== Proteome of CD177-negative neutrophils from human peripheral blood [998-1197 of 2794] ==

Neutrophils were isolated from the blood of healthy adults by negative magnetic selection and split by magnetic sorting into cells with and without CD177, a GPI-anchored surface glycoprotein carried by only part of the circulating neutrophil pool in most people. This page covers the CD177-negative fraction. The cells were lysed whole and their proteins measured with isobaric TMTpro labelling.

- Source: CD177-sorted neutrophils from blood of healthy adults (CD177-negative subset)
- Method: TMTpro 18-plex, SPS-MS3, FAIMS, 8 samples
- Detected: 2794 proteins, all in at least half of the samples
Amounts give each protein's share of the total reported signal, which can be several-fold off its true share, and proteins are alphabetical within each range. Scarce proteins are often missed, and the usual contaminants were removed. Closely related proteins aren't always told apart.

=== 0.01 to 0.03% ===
- ABR (Active breakpoint cluster region-related protein)
- ACAD9 (Complex I assembly factor ACAD9, mitochondrial)
- ACBD3 (Golgi resident protein GCP60)
- ADD1 (Alpha-adducin)
- AIFM1 (Apoptosis-inducing factor 1, mitochondrial)
- AKR1A1 (Aldo-keto reductase family 1 member A1)
- AKT1 (RAC-alpha serine/threonine-protein kinase)
- ALDOC (Fructose-bisphosphate aldolase C)
- ANP32E (Acidic leucine-rich nuclear phosphoprotein 32 family member E)
- AP2A2 (AP-2 complex subunit alpha-2)
- AP3S1 (AP-3 complex subunit sigma-1)
- API5 (Apoptosis inhibitor 5)
- ARAP3 (Arf-GAP with Rho-GAP domain, ANK repeat and PH domain-containing protein 3)
- ARHGAP25 (Rho GTPase-activating protein 25)
- ARHGEF6 (Rho guanine nucleotide exchange factor 6)
- ARID3A (AT-rich interactive domain-containing protein 3A)
- ARSB (Arylsulfatase B)
- ATIC (Bifunctional purine biosynthesis protein ATIC)
- ATP5F1D (ATP synthase F(1) complex subunit delta, mitochondrial)
- BROX (BRO1 domain-containing protein BROX)
- C5AR1 (C5a anaphylatoxin chemotactic receptor 1)
- CAMKK2 (Calcium/calmodulin-dependent protein kinase kinase 2)
- CCAR2 (Cell cycle and apoptosis regulator protein 2)
- CCDC93 (Coiled-coil domain-containing protein 93)
- CERT1 (Ceramide transfer protein)
- CFB (Complement factor B)
- CLINT1 (Clathrin interactor 1)
- COMT (Catechol O-methyltransferase)
- CORO1B (Coronin-1B)
- CP (Ceruloplasmin)
- CPT1A (Carnitine O-palmitoyltransferase 1, liver isoform)
- CPT2 (Carnitine O-palmitoyltransferase 2, mitochondrial)
- CUTC (Copper homeostasis protein cutC homolog)
- CWF19L1 (CWF19-like protein 1)
- CXCR1 (C-X-C chemokine receptor type 1)
- DARS2 (Aspartate--tRNA ligase, mitochondrial)
- DCTN4 (Dynactin subunit 4)
- DDX46 (Probable ATP-dependent RNA helicase DDX46)
- DENND2D (DENN domain-containing protein 2D)
- DGKA (Diacylglycerol kinase alpha)
- DIAPH2 (Protein diaphanous homolog 2)
- DIP2B (Disco-interacting protein 2 homolog B)
- DLAT (Dihydrolipoyllysine-residue acetyltransferase component of pyruvate dehydrogenase complex, mitochondrial)
- DNAJB11 (DnaJ homolog subfamily B member 11)
- DOP1B (Protein DOP1B)
- DSTN (Destrin)
- ECHDC1 (Ethylmalonyl-CoA decarboxylase)
- EEF1B2 (Elongation factor 1-beta)
- EFTUD2 (116 kDa U5 small nuclear ribonucleoprotein component)
- EIF5A2 (Eukaryotic translation initiation factor 5A-2)
- ELOC (Elongin-C)
- EMB (Embigin)
- ENTPD1 (Ectonucleoside triphosphate diphosphohydrolase 1)
- EPHX1 (Epoxide hydrolase 1)
- EPS15L1 (Epidermal growth factor receptor substrate 15-like 1)
- ETFB (Electron transfer flavoprotein subunit beta)
- EXOC8 (Exocyst complex component 8)
- FGD3 (FYVE, RhoGEF and PH domain-containing protein 3)
- FKBP15 (FK506-binding protein 15)
- FPR2 (N-formyl peptide receptor 2)
- FRYL (Protein furry homolog-like)
- FUCA1 (Tissue alpha-L-fucosidase)
- GALNS (N-acetylgalactosamine-6-sulfatase)
- GAR1 (H/ACA ribonucleoprotein complex subunit 1)
- GGPS1 (Geranylgeranyl pyrophosphate synthase)
- GGT1 (Glutathione hydrolase 1 proenzyme)
- GLB1 (Beta-galactosidase)
- GLRX3 (Glutaredoxin-3)
- GRK6 (G protein-coupled receptor kinase 6)
- GTPBP1 (GTP-binding protein 1)
- HADH (Hydroxyacyl-coenzyme A dehydrogenase, mitochondrial)
- HCLS1 (Hematopoietic lineage cell-specific protein)
- HEBP1 (Heme-binding protein 1)
- HMGB1 (High mobility group protein B1)
- HNRNPA1L2 (Heterogeneous nuclear ribonucleoprotein A1-like 2)
- HNRNPH3 (Heterogeneous nuclear ribonucleoprotein H3)
- HNRNPUL1 (Heterogeneous nuclear ribonucleoprotein U-like protein 1)
- HSPA9 (Stress-70 protein, mitochondrial)
- HUWE1 (E3 ubiquitin-protein ligase HUWE1)
- IGHM (Immunoglobulin heavy constant mu)
- IL1RAP (Interleukin-1 receptor accessory protein)
- IMPA1 (Inositol monophosphatase 1)
- IMPDH1 (Inosine-5'-monophosphate dehydrogenase 1)
- INPP1 (Inositol polyphosphate 1-phosphatase)
- IRAK3 (Interleukin-1 receptor-associated kinase 3)
- ITSN2 (Intersectin-2)
- LANCL2 (LanC-like protein 2)
- LGALSL (Galectin-related protein)
- LMAN1 (Protein ERGIC-53)
- LRRK1 (Leucine-rich repeat serine/threonine-protein kinase 1)
- LSM2 (U6 snRNA-associated Sm-like protein LSm2)
- MARK2 (Serine/threonine-protein kinase MARK2)
- MIF (Macrophage migration inhibitory factor)
- NADSYN1 (Glutamine-dependent NAD(+) synthetase)
- NEK9 (Serine/threonine-protein kinase Nek9)
- NELFB (Negative elongation factor B)
- NPEPL1 (Probable aminopeptidase NPEPL1)
- NUDT5 (ADP-sugar pyrophosphatase)
- NUMB (Protein numb homolog)
- NUP155 (Nuclear pore complex protein Nup155)
- NUP210 (Nuclear pore membrane glycoprotein 210)
- OGA (Protein O-GlcNAcase)
- PAK1 (Serine/threonine-protein kinase PAK 1)
- PDIA6 (Protein disulfide-isomerase A6)
- PDS5A (Sister chromatid cohesion protein PDS5 homolog A)
- PEX11B (Peroxisomal membrane protein 11B)
- PHPT1 (14 kDa phosphohistidine phosphatase)
- PIK3AP1 (Phosphoinositide 3-kinase adapter protein 1)
- PIP4K2A (Phosphatidylinositol 5-phosphate 4-kinase type-2 alpha)
- PITHD1 (PITH domain-containing protein 1)
- PLAA (Phospholipase A-2-activating protein)
- PLAU (Urokinase-type plasminogen activator)
- PLCB2 (1-phosphatidylinositol 4,5-bisphosphate phosphodiesterase beta-2)
- PLS1 (Plastin-1)
- POLB (DNA polymerase beta)
- POLR2A (DNA-directed RNA polymerase II subunit RPB1)
- PPIF (Peptidyl-prolyl cis-trans isomerase F, mitochondrial)
- PPME1 (Protein phosphatase methylesterase 1)
- PSD4 (PH and SEC7 domain-containing protein 4)
- PSMB1 (Proteasome subunit beta type-1)
- PSMB9 (Proteasome subunit beta type-9)
- PSMD6 (26S proteasome non-ATPase regulatory subunit 6)
- PSMD8 (26S proteasome non-ATPase regulatory subunit 8)
- PSMF1 (Proteasome inhibitor PI31 subunit)
- PTK2B (Protein-tyrosine kinase 2-beta)
- PTPRE (Receptor-type tyrosine-protein phosphatase epsilon)
- PXK (PX domain-containing protein kinase-like protein)
- PYCARD (Apoptosis-associated speck-like protein containing a CARD)
- QARS1 (Glutamine--tRNA ligase)
- QDPR (Dihydropteridine reductase)
- RAB11FIP1 (Rab11 family-interacting protein 1)
- RAB24 (Ras-related protein Rab-24)
- RACK1 (Small ribosomal subunit protein RACK1)
- RAD21 (Double-strand-break repair protein rad21 homolog)
- RALB (Ras-related protein Ral-B)
- RAPGEF6 (Rap guanine nucleotide exchange factor 6)
- RASGRP4 (RAS guanyl-releasing protein 4)
- RASSF5 (Ras association domain-containing protein 5)
- RENBP (N-acylglucosamine 2-epimerase)
- RHOF (Rho-related GTP-binding protein RhoF)
- RIPK1 (Receptor-interacting serine/threonine-protein kinase 1)
- RPL23A (Large ribosomal subunit protein uL23)
- RPL37A (Large ribosomal subunit protein eL43)
- RPS12 (Small ribosomal subunit protein eS12)
- RPS13 (Small ribosomal subunit protein uS15)
- RPS6KA3 (Ribosomal protein S6 kinase alpha-3)
- RSU1 (Ras suppressor protein 1)
- SAE1 (SUMO-activating enzyme subunit 1)
- SBF1 (Myotubularin-related protein 5)
- SEC23A (Protein transport protein Sec23A)
- SEMA4B (Semaphorin-4B)
- SERINC1 (Serine incorporator 1)
- SF3A1 (Splicing factor 3A subunit 1)
- SH3BGRL3 (SH3 domain-binding glutamic acid-rich-like protein 3)
- SLC12A6 (Solute carrier family 12 member 6)
- SLC25A11 (Mitochondrial 2-oxoglutarate/malate carrier protein)
- SLC2A3 (Solute carrier family 2, facilitated glucose transporter member 3)
- SLCO4C1 (Solute carrier organic anion transporter family member 4C1)
- SMS (Spermine synthase)
- SND1 (Staphylococcal nuclease domain-containing protein 1)
- SRP68 (Signal recognition particle subunit SRP68)
- SRP72 (Signal recognition particle subunit SRP72)
- SRPRA (Signal recognition particle receptor subunit alpha)
- SSR1 (Translocon-associated protein subunit alpha)
- STK38 (Serine/threonine-protein kinase 38)
- STMN1 (Stathmin)
- STT3B (Dolichyl-diphosphooligosaccharide--protein glycosyltransferase subunit STT3B)
- SULT1A1 (Sulfotransferase 1A1)
- SWAP70 (Switch-associated protein 70)
- TAOK3 (Serine/threonine-protein kinase TAO3)
- TAP2 (Antigen peptide transporter 2)
- TAPBP (Tapasin)
- TBC1D1 (TBC1 domain family member 1)
- TECR (Very-long-chain enoyl-CoA reductase)
- TIPRL (TIP41-like protein)
- TLR2 (Toll-like receptor 2)
- TM6SF1 (Transmembrane 6 superfamily member 1)
- TMED4 (Transmembrane emp24 domain-containing protein 4)
- TMED5 (Transmembrane emp24 domain-containing protein 5)
- TMED7 (Transmembrane emp24 domain-containing protein 7)
- TNPO3 (Transportin-3)
- TOP2B (DNA topoisomerase 2-beta)
- TPM4 (Tropomyosin alpha-4 chain)
- TRIM21 (E3 ubiquitin-protein ligase TRIM21)
- TXNL1 (Thioredoxin-like protein 1)
- TYMP (Thymidine phosphorylase)
- UBA5 (Ubiquitin-like modifier-activating enzyme 5)
- UBE2L3 (Ubiquitin-conjugating enzyme E2 L3)
- UBLCP1 (Ubiquitin-like domain-containing CTD phosphatase 1)
- UBR1 (E3 ubiquitin-protein ligase UBR1)
- UNC45A (Protein unc-45 homolog A)
- VAV3 (Guanine nucleotide exchange factor VAV3)
- VNN1 (Pantetheinase)
- VNN2 (Pantetheine hydrolase VNN2)
- VPS35L (VPS35 endosomal protein-sorting factor-like)
- WBP2 (WW domain-binding protein 2)
- WDR13 (WD repeat-containing protein 13)
- YKT6 (Synaptobrevin homolog YKT6)
- YWHAQ (14-3-3 protein theta)
- ZYX (Zyxin)